Mus musculus Kelch-like protein 14 (Klhl14)

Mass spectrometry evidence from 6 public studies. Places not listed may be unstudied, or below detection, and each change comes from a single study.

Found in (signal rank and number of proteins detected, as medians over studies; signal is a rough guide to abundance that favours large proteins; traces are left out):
spleen B cells — #2600 of 5900 (2 studies, 2300 to 2800)
marginal zone B cells — #2900 of 4900 (1 study)
splenic marginal zone B cells — #3000 of 4900 (1 study)
B cells — #3500 of 6800 (2 studies, 3400 to 3600)
cortical neurons — #4600 of 8600 (1 study)
primary neurons — #5600 of 9200 (1 study)

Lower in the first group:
primary B cells from mouse lymph nodes, activated in culture; LPS + IL-4 stimulation vs naive: 4.4-fold (n=3)
primary B cells from mouse lymph nodes; activated vs naive: 4.1-fold (n=3)
CD19+ B cells sorted from lymph nodes of adult C57BL/6 mice; LPS and IL-4 (24 h) vs naive: 3.7-fold (n=3)
B cells purified from lymph nodes of adult C57BL/6 mice; anti-CD40 (40 h) vs naive: 2.1-fold (n=3)
B cells purified from lymph nodes of adult C57BL/6 mice; anti-IgM (40 h) vs naive: 3.8-fold (n=3)
B cells purified from lymph nodes of adult C57BL/6 mice; anti-IgM + anti-CD40 (40 h) vs naive: 6.1-fold (n=3)
B cells purified from lymph nodes of adult C57BL/6 mice; anti-IgM + anti-CD40 + IL-4 (40 h) vs naive: quantified only in naive (n=3)
B cells purified from lymph nodes of adult C57BL/6 mice; anti-IgM + IL-4 (40 h) vs naive: quantified only in naive (n=3)
mouse MIN6 pancreatic beta-cells; Tmed6 knockdown vs control: 1.6-fold (n=4)